## Sus scrofa Calsequestrin-2 (CASQ2) [ENSSSCP00000007195]

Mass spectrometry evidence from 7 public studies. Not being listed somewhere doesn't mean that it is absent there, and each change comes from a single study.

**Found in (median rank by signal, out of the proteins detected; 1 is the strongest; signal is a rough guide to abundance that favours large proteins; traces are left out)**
- longissimus dorsi muscle [rank 90 of 5100 (1 study)]
- left atrium [rank 93 of 5200 (1 study)]
- left ventricle [rank 130 of 5000 (1 study)]
- right atrium [rank 150 of 5200 (1 study)]
- right ventricle [rank 160 of 5000 (1 study)]
- heart left ventricle [rank 160 of 2400 (2 studies, 140 to 190)]
- heart [rank 200 of 2400 (1 study)]
- fermented sausage (Sus scrofa with Lactococcus lactis) [rank 460 of 1900 (1 study)]
- skeletal muscle [rank 620 of 1900 (2 studies, 340 to 900)]

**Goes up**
- skeletal muscle (tibialis cranialis) of 3.5-month-old pigs | Duchenne muscular dystrophy model (DMD exon 52 deletion) vs wild type | 4.7× (n=3)

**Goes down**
- longissimus dorsi muscle of large-body Lijiang pigs | 6 months vs 0 months old, large-body Lijiang pigs | 7× (n=3)
- longissimus dorsi muscle of small-body Lijiang pigs | 6 months vs 0 months old, small-body Lijiang pigs | 4.9× (n=3)